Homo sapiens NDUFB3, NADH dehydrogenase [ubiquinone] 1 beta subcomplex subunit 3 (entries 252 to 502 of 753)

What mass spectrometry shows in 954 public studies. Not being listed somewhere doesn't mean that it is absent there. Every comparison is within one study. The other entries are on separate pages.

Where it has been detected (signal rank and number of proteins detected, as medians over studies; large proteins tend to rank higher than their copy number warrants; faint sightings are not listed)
* skull — no. 2000 of 5100 (1 study)
* A549 cells — no. 2300 of 6300 (24 studies, middle half 1800 to 2800)
* EA.hy926 cells — no. 2600 of 7900 (2 studies, 2100 to 3000)
* intracellular in epithelial cells (Pseudomonas aeruginosa with Homo sapiens) — no. 1900 of 4200 (1 study)
* pancreatic ductal adenocarcinoma xenograft (Homo sapiens with Mus musculus) — no. 1500 of 2800 (1 study)
* LS1034 cells — no. 2600 of 7900 (1 study)
* LX-2 cells — no. 2500 of 7300 (2 studies, 2200 to 2800)
* DKFZ-BT66 cells — no. 2200 of 5700 (1 study)
* HGEK-16 gingival keratinocytes (Homo sapiens with Aggregatibacter actinomycetemcomitans) — no. 1700 of 3300 (1 study)
* vertebra — no. 2200 of 5700 (1 study)
* Hep3B2.1-7 cells — no. 2400 of 6600 (1 study)
* liver sinusoidal endothelial cells — no. 2400 of 6800 (1 study)
* skin — no. 2000 of 4700 (5 studies, 850 to 2600)
* premotor cortex — no. 1800 of 3700 (1 study)
* RPE-1 cells — no. 2000 of 4600 (1 study)
* A549 cells (Homo sapiens with Influenza A virus) — no. 2500 of 7100 (4 studies, 1100 to 3300)
* brown adipocytes — no. 1600 of 3100 (1 study)
* pancreatic islets — no. 2300 of 5800 (2 studies, 1800 to 2800)
* 143B cells — no. 2000 of 4500 (1 study)
* aortic valve — no. 1900 of 3800 (1 study)
* DLD-1 cells — no. 2900 of 8900 (3 studies, 2700 to 3000)
* SK-MEL-147 cells — no. 2700 of 8000 (1 study)
* keratinocytes — no. 2000 of 4200 (4 studies, 1500 to 2600)
* intrahepatic cholangiocarcinoma cell lines — no. 1600 of 2700 (1 study)
* trophectoderm stem cells — no. 1700 of 3000 (1 study)
* PC-3 cells — no. 2500 of 6900 (7 studies, 1200 to 3500)
* adipose tissue mast cells — no. 1700 of 3000 (1 study)
* HaCaT cells — no. 2500 of 6600 (5 studies, 1200 to 4600)
* DKFZ-BT40 cells — no. 2300 of 5600 (1 study)
* HCT-15 cells — no. 2300 of 5900 (2 studies)
* HepAD38 cells — no. 2000 of 4400 (1 study)
* THP-1 macrophages — no. 2300 of 5500 (6 studies, 1300 to 3900)
* astrocytes — no. 2300 of 5600 (1 study)
* 22Rv1 cells — no. 2300 of 5600 (4 studies, 730 to 3300)
* U251 cells — no. 2300 of 5400 (3 studies, 1700 to 3100)
* NIH:OVCAR-3 cells — no. 2200 of 4900 (1 study)
* MelJuSo cells — no. 2200 of 5000 (2 studies, 2000 to 2400)
* BT-474 cells — no. 2700 of 7700 (2 studies, 1800 to 3600)
* UMRC-2 cells — no. 1500 of 2400 (1 study)
* craniopharyngioma — no. 1900 of 3600 (1 study)
* hepatic stellate cells — no. 2500 of 6400 (1 study)
* myotubes — no. 2200 of 4800 (1 study)
* HEK293T cells — no. 2400 of 5800 (26 studies, middle half 2100 to 3000)
* H4 cells — no. 2200 of 5100 (1 study)
* podocytes — no. 1700 of 2900 (1 study)
* nasal mucosa — no. 2000 of 4000 (1 study)
* HGEK-16 gingival keratinocytes — no. 1700 of 3100 (1 study)
* peripheral blood mononuclear cells — no. 2500 of 6100 (4 studies, 1600 to 3200)
* liver spheroids — no. 1900 of 3700 (2 studies, 970 to 2900)
* imBMEP-A cells — no. 1900 of 3500 (1 study)
* iPSC-derived cardiomyocyte differentiation culture — no. 2100 of 4400 (1 study)
* esophageal epithelium — no. 1600 of 2500 (1 study)
* stem cell-derived cardiomyocyte aggregates — no. 2000 of 4000 (1 study)
* mature monocyte-derived dendritic cells — no. 2000 of 3800 (1 study)
* bladder cancer cell lines — no. 2200 of 4900 (1 study)
* IGROV1 cells — no. 2300 of 5200 (1 study)
* mature monocyte-derived dendritic cells (Homo sapiens with human herpesvirus 1) — no. 2000 of 3800 (1 study)
* HAP1 cells — no. 2700 of 7100 (9 studies, middle half 1700 to 3700)
* MIA PaCa-2 cells — no. 2500 of 6100 (7 studies, 1500 to 3700)
* brain organoids (Homo sapiens with Oropouche virus) — no. 2300 of 5200 (1 study)
* U-87 MG cells — no. 2300 of 5200 (4 studies, 1700 to 3000)
* HCT116 cells — no. 2500 of 6000 (25 studies, middle half 1700 to 3100)
* H1944 cells — no. 1700 of 2700 (1 study)
* placental villi — no. 1800 of 3200 (1 study)
* HPNE cells — no. 2300 of 4900 (1 study)
* CD8+ T cells — no. 1700 of 2600 (1 study)
* synovial membrane — no. 2700 of 7000 (1 study)
* gastric cancer cell lines — no. 2800 of 7500 (1 study)
* exocrine pancreas parenchyma — no. 2500 of 5900 (1 study)
* OCI-AML2 cells — no. 2400 of 5200 (2 studies, 1400 to 3300)
* medulloblastoma tumor — no. 3000 of 8300 (1 study)
* Hs 578T cells — no. 2500 of 5800 (1 study)
* A375 cells — no. 2600 of 6100 (11 studies, middle half 2000 to 3100)
* intermediate monocytes — no. 2100 of 4100 (1 study)
* enteroids — no. 2600 of 6300 (1 study)
* Ewing sarcoma xenograft tumors (Homo sapiens with Mus musculus) — no. 2500 of 5600 (1 study)
* HFF-1 cells (Homo sapiens with Human betaherpesvirus 5) — no. 2300 of 5100 (1 study)
* cerebral organoids — no. 2700 of 6800 (5 studies, 2300 to 4200)
* AGS cells — no. 2400 of 5300 (3 studies, 1300 to 2500)
* LN-229 cells — no. 1800 of 2900 (1 study)
* U2OS cells — no. 2700 of 6500 (12 studies, middle half 2200 to 3200)
* LS180 cells — no. 3500 of 11000 (1 study)
* ChiPS4 cells — no. 2100 of 3900 (1 study)
* iPSC-derived astrocytes — no. 2700 of 6800 (4 studies, 2100 to 3100)
* cultured cancer cells — no. 3000 of 8300 (1 study)
* coronary artery endothelial cells — no. 2300 of 4800 (2 studies, 1500 to 3100)
* skin-derived mast cells — no. 2100 of 4100 (1 study)
* HL-60 cells — no. 2500 of 5700 (3 studies, 1700 to 4000)
* IMR-32 cells — no. 1900 of 3200 (1 study)
* SK-MEL-28 cells — no. 3500 of 11000 (1 study)
* Huh7 xenograft tumor (Homo sapiens with Mus musculus) — no. 2200 of 4400 (1 study)
* HGEK-16 gingival keratinocytes (Homo sapiens with Aggregatibacter aphrophilus) — no. 1900 of 3300 (1 study)
* VM-Cub-1 cells — no. 1700 of 2400 (1 study)
* monocytes — no. 1900 of 3100 (2 studies, 1700 to 2100)
* THP-1 cells — no. 2600 of 5900 (11 studies, middle half 2100 to 2900)
* renal proximal tubular epithelial cells (Homo sapiens with BK polyomavirus) — no. 2700 of 6400 (1 study)
* HFE145 cells — no. 1700 of 2400 (1 study)
* monocyte-derived mature dendritic cells (Homo sapiens with Human alphaherpesvirus 1) — no. 2100 of 3900 (1 study)
* HBEC3-KT cells — no. 2300 of 4600 (1 study)
* coronary artery smooth muscle cells — no. 2000 of 3600 (2 studies, 1700 to 2300)
* femoral artery — no. 2100 of 3600 (1 study)
* HPAF-II cells — no. 2000 of 3400 (2 studies, 1000 to 2900)
* renal proximal tubular epithelial cells — no. 2700 of 6400 (1 study)
* pancreatic cancer cells — no. 2600 of 5900 (2 studies, 1600 to 3700)
* monocyte-derived mature dendritic cells — no. 2100 of 3900 (1 study)
* 3D bone model — no. 2000 of 3300 (1 study)
* dermal lymphatic endothelial cells — no. 2300 of 4600 (1 study)
* urinary bladder — no. 2300 of 4600 (1 study)
* Flp-In T-REx 293 cells — no. 3100 of 8300 (1 study)
* skin mast cells — no. 1900 of 2900 (1 study)
* mature monocyte-derived dendritic cells (Homo sapiens with human herpesvirus 2) — no. 2100 of 3800 (1 study)
* MDA-MB-415 cells — no. 2200 of 4000 (1 study)
* cortical plate — no. 1800 of 2600 (1 study)
* blood — no. 2000 of 3400 (1 study)
* urothelial tumor cells — no. 2100 of 3700 (1 study)
* VL-17A cells — no. 2700 of 6100 (1 study)
* Huh7 cells (Homo sapiens with SARS coronavirus) — no. 2800 of 6500 (1 study)
* monocytes (Homo sapiens with Zika virus) — no. 1900 of 2800 (1 study)
* monocyte-derived mature dendritic cells (Homo sapiens with Human alphaherpesvirus 2) — no. 2200 of 3900 (1 study)
* breast — no. 2800 of 6600 (2 studies, 1900 to 3800)
* SK-OV-3 cells — no. 2300 of 4400 (4 studies, 1900 to 2600)
* WM239A cells — no. 3000 of 7200 (1 study)
* frontal lobe — no. 1900 of 3000 (1 study)
* blood neutrophils — no. 2100 of 3400 (4 studies, 1100 to 2800)
* MM.1S cells — no. 2700 of 5900 (5 studies, 1800 to 3300)
* Jurkat cells — no. 2800 of 6500 (11 studies, middle half 2400 to 3600)
* HGEK-16 gingival keratinocytes (Homo sapiens with Aggregatibacter aphrophilus with Aggregatibacter actinomycetemcomitans) — no. 2000 of 3300 (1 study)
* KMS-34 cells — no. 2400 of 4700 (1 study)
* HT-1080 cells — no. 2500 of 5000 (5 studies, 1400 to 2500)
* bone marrow mesenchymal stromal cells — no. 2500 of 4800 (2 studies, 1400 to 3500)
* DU145 cells — no. 2800 of 6200 (2 studies, 2400 to 3200)
* medulloblastoma — no. 3100 of 7700 (2 studies, 2900 to 3300)
* thymus — no. 2000 of 3100 (1 study)
* iPSC-derived cardioids — no. 2400 of 4600 (1 study)
* Expi293F cells — no. 2100 of 3400 (1 study)
* EOL-1 cells — no. 2700 of 5900 (1 study)
* MRC-5 cells — no. 2500 of 4700 (2 studies, 1200 to 3700)
* urothelial tumoroids — no. 2200 of 3800 (1 study)
* SeAx cells — no. 2100 of 3500 (1 study)
* THP-1 cells (Homo sapiens with Semliki Forest virus) — no. 2500 of 4900 (1 study)
* kidney organoids — no. 2200 of 3800 (2 studies, 1900 to 2600)
* bile duct — no. 2500 of 4600 (1 study)
* SD-1 cells — no. 2700 of 5700 (1 study)
* cultured adipocytes — no. 2800 of 6000 (1 study)
* C3A cells — no. 2100 of 3400 (1 study)
* epidermis of skin equivalent — no. 2200 of 3700 (1 study)
* U1 cells (Homo sapiens with Human immunodeficiency virus 1) — no. 3000 of 6400 (1 study)
* head and neck squamous cell carcinoma tumor — no. 3500 of 9200 (1 study)
* embryonic stem cells — no. 3100 of 7200 (5 studies, 1300 to 5000)
* HCC1937 cells — no. 2300 of 4100 (1 study)
* thyroid gland — no. 2300 of 4000 (1 study)
* internal thoracic artery endothelial cells — no. 2000 of 3000 (1 study)
* cortical organoids — no. 2700 of 5500 (2 studies, 2600 to 2900)
* valve interstitial cells — no. 3200 of 7600 (1 study)
* ovarian tumor — no. 3200 of 7300 (3 studies, 1400 to 3300)
* stem cell-derived cerebral organoids — no. 2800 of 5600 (1 study)
* iPSC-derived neuronal cells — no. 3300 of 7600 (1 study)
* brain microvascular endothelial cells — no. 2800 of 5300 (3 studies, 2600 to 3600)
* peripheral blood leukemia cells — no. 2800 of 5600 (3 studies, 2500 to 3000)
* MDA-MB-231 cells — no. 2900 of 5700 (16 studies, middle half 2400 to 3300)
* HMC3 cells — no. 3400 of 8100 (2 studies, 3200 to 3600)
* SKOV3-IP1 cells — no. 3000 of 6300 (1 study)
* KURAMOCHI cells — no. 2700 of 5100 (1 study)
* Calu-3 cells (Homo sapiens with Severe acute respiratory syndrome coronavirus 2) — no. 3300 of 7400 (3 studies, 2100 to 3500)
* BT-20 cells — no. 3000 of 6000 (2 studies, 1800 to 4100)
* A673 cells — no. 2900 of 5900 (2 studies, 2400 to 3400)
* MOLT-4 cells — no. 3000 of 6100 (1 study)
* KYSE-270 cells — no. 3500 of 8300 (1 study)
* pelvis — no. 2800 of 5400 (1 study)
* HFFF-TERT fibroblasts — no. 3200 of 6900 (2 studies, 1900 to 4400)
* SNU-423 cells — no. 3100 of 6600 (1 study)
* ovarian carcinoma — no. 2600 of 4400 (1 study)
* A549-hACE2 cells — no. 3200 of 6700 (1 study)
* HFFF-TERT fibroblasts (Homo sapiens with Vaccinia virus) — no. 3200 of 6900 (2 studies, 1900 to 4500)
* OCI-AML3 cells — no. 2500 of 4300 (3 studies, 1700 to 3500)
* LP-1 cells — no. 3500 of 8100 (1 study)
* KGN cells — no. 2600 of 4600 (2 studies, 2400 to 2800)
* HPAC cells — no. 3000 of 6100 (1 study)
* CD34+ hematopoietic stem/progenitor cells — no. 3200 of 7000 (1 study)
* A549-ACE2 cells — no. 2900 of 5700 (3 studies, 2900 to 3100)
* iPSC-derived neural cells — no. 3600 of 8300 (1 study)
* A549-hACE2 cells (Homo sapiens with Severe acute respiratory syndrome coronavirus 2) — no. 3200 of 6700 (1 study)
* tonsil — no. 2800 of 5000 (1 study)
* testis — no. 3000 of 5700 (1 study)
* OE33 cells — no. 2900 of 5500 (1 study)
* Caco-2 cells — no. 2900 of 5200 (3 studies, 2200 to 4000)
* Huh7 cells (Homo sapiens with MERS coronavirus) — no. 3300 of 6900 (1 study)
* HUVEC-CS cells — no. 3100 of 5900 (1 study)
* dermal microvascular endothelial cells — no. 3300 of 6700 (2 studies, 2600 to 3900)
* Flp-In 293 cells — no. 3500 of 7700 (1 study)
* iPSC-derived cardiac cells — no. 3300 of 6800 (1 study)
* RKO cells — no. 3400 of 7000 (5 studies, 2600 to 4500)
* Capan-2 cells — no. 2800 of 4900 (1 study)
* limbal epithelial stem cells — no. 2600 of 4100 (1 study)
* SUM159PT cells — no. 3000 of 5500 (3 studies, 2500 to 3300)
* RCC4 cells — no. 3200 of 6300 (1 study)
* U-937 cells — no. 3100 of 5800 (5 studies, 1200 to 4000)
* LGG275 astrocytoma cells — no. 3000 of 5300 (1 study)
* SIG-M5 cells — no. 3100 of 5800 (1 study)
* ARPE-19 cells — no. 3300 of 6600 (2 studies, 2100 to 4600)
* peripheral blood leukocytes — no. 2600 of 4100 (1 study)
* ME-1 cells — no. 3100 of 5800 (1 study)
* A549 cells (Homo sapiens with Simian adenovirus Y25 with Severe acute respiratory syndrome coronavirus 2) — no. 3300 of 6400 (1 study)
* HEL92.1.7 cells — no. 3100 of 5800 (1 study)
* A549 cells (Homo sapiens with Severe acute respiratory syndrome coronavirus 2) — no. 3200 of 6000 (2 studies, 2700 to 3700)
* OPM-2 cells — no. 3700 of 8100 (1 study)
* acute myeloid leukemia cells — no. 2700 of 4300 (1 study)
* breast tumor — no. 2900 of 4900 (3 studies, 1100 to 3800)
* PNT1A cells — no. 3000 of 5300 (1 study)
* pancreatic stroma — no. 3000 of 5300 (1 study)
* cancer cell lines — no. 3500 of 7300 (1 study)
* peripheral blood AML blasts — no. 3100 of 5500 (1 study)
* A549 cells (Homo sapiens with Human adenovirus C serotype 5) — no. 3100 of 5600 (1 study)
* KG-1 cells — no. 3200 of 6000 (1 study)
* GAMG cells — no. 3500 of 7000 (2 studies, 3500 to 3600)
* OCI-AML5 cells — no. 3200 of 5900 (1 study)
* Ewing sarcoma cells — no. 3600 of 7300 (1 study)
* CD34+ bone marrow cells — no. 2700 of 4100 (1 study)
* SiHa cells (Homo sapiens with Human papillomavirus type 16) — no. 2700 of 3900 (1 study)
* A549-ACE2 cells (Homo sapiens with Severe acute respiratory syndrome coronavirus 2) — no. 3200 of 5700 (3 studies, 2900 to 3500)
* NT2-D1 cells — no. 3000 of 4800 (1 study)
* cervical squamous cell carcinoma cells — no. 3400 of 6300 (1 study)
* RC-K8 cells — no. 3800 of 7800 (1 study)
* LPS141 cells — no. 3500 of 6600 (1 study)
* BJ-5ta cells — no. 3400 of 6400 (1 study)
* SKM-1 cells — no. 3300 of 6000 (1 study)
* luminal progenitor cells — no. 3300 of 5800 (1 study)
* patient-derived glioblastoma cells — no. 2800 of 4100 (1 study)
* 1321N1 cells — no. 4500 of 11000 (1 study)
* A549-ACE2 cells (Homo sapiens with Severe acute respiratory syndrome-related coronavirus) — no. 3300 of 5700 (1 study)
* Caco-2 cells (Homo sapiens with Severe acute respiratory syndrome coronavirus 2) — no. 3100 of 4900 (3 studies, 2200 to 3800)
* SK-N-BE(2) cells (Homo sapiens with Human alphaherpesvirus 3) — no. 3300 of 5600 (1 study)
* intestinal epithelial cell monolayers — no. 3200 of 5500 (1 study)
* NB4 cells — no. 3400 of 6000 (1 study)
* KM12L4a cells — no. 3300 of 5600 (1 study)
* mesangial cells — no. 3700 of 6800 (1 study)
* SU.86.86 cells — no. 4000 of 7900 (1 study)
* oral squamous cell carcinoma — no. 3000 of 4600 (1 study)
* colorectal cancer organoids — no. 3600 of 6300 (2 studies, 3400 to 3700)
* A-498 cells — no. 3900 of 7400 (1 study)
* tumor pericytes — no. 3400 of 5600 (1 study)
* TEX cells — no. 3700 of 6800 (1 study)
* THP-1 macrophages (Homo sapiens with Vaccinia virus) — no. 3800 of 7200 (1 study)
* N/TERT keratinocytes — no. 3100 of 4700 (1 study)
* lung microvascular endothelial cells — no. 3100 of 4600 (1 study)
* TIG-3 cells — no. 3700 of 6700 (1 study)
* UT-7 cells — no. 3500 of 5900 (1 study)
* pancreatic tumor — no. 4100 of 8200 (2 studies, 3800 to 4500)
* melanoma — no. 3600 of 6100 (2 studies, 2200 to 4900)
* synovial fibroblasts — no. 3600 of 6000 (1 study)
* OVCAR-8 cells — no. 3700 of 6300 (2 studies, 3500 to 3900)